# Pdxk (Pyridoxal kinase), Drosophila melanogaster

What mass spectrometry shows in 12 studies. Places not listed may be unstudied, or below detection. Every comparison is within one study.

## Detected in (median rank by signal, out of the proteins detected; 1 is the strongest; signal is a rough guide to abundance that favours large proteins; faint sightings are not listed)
prepupa: no. 500 of 6900 (1 study)
whole body: no. 530 of 4300 (2 studies)
larva: no. 600 of 5100 (2 studies, 380 to 830)
midgut: no. 320 of 1400 (3 studies, 130 to 410)
head: no. 950 of 5300 (3 studies, 620 to 1000)
flight muscle: no. 870 of 2200 (1 study)
testis: no. 2100 of 5700 (1 study)
S2R+ cells: no. 2700 of 4200 (1 study)

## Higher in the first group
fat body of third instar Drosophila melanogaster larvae | POLγ exonuclease-deficient mtDNA mutator vs tamas wild-type control | 2.1× (n=4)
whole third instar Drosophila melanogaster larvae | POLγ exonuclease-deficient mtDNA mutator vs tamas wild-type control | 1.9× (n=4)